**Staphylococcus aureus ackA, Acetate kinase**

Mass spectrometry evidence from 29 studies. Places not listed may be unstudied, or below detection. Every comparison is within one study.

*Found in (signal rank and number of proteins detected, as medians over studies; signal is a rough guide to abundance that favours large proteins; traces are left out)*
cultured cells  #85 of 1300 (22 studies, middle half 52 to 110)

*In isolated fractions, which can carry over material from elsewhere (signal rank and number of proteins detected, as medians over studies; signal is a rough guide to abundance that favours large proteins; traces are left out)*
cultured cells, insoluble fraction  #39 of 600 (1 study)
cultured cells, cytoplasm  #88 of 730 (1 study)
cultured cells, cell surface  #84 of 630 (2 studies, 27 to 140)
cultured cells, culture medium  #130 of 590 (3 studies, 110 to 150)

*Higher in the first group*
ciprofloxacin-sensitive Staphylococcus aureus (strain NCTC 8325 background) | A549 cell infection environment vs TSB medium | 1.6x (n=3)
Staphylococcus aureus USA300 JE2 strains grown in Mueller-Hinton broth | monensin-resistant mutant 2 vs susceptible parent strain | 1.3x (n=2)
Staphylococcus aureus USA300 JE2 strains grown in Mueller-Hinton broth | monensin-resistant mutant 4 vs susceptible parent strain | 1.3x (n=2)

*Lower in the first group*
S. aureus Newman cultured in TSB | crizotinib (0.5x MIC, 1 h) vs untreated | 1.7x (n=3)
S. aureus Newman cultured in TSB | crizotinib (0.5x MIC, 2 h) vs untreated | 2x (n=3)
secreted proteins from Staphylococcus aureus USA300 LAC cultures grown in TSB | 16 h vs 3 h of growth | 1.9x (n=4)
Staphylococcus aureus USA300 JE2 cultures in BHI broth | cefazolin (16 µg/mL) vs untreated | 1.5x (n=3)

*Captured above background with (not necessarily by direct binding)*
probe-labelled proteins enriched from live Staphylococcus aureus USA300 TnpdxS cells | PL11 probe enrichment vs DMSO | 3.3x (n=3)

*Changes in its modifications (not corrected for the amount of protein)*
S277 phosphorylation (Q2FXL5): Staphylococcus aureus NCTC 8325 cells | acidic pH 5.5 vs pH 7.4, wild type | 1.8x lower (n=4)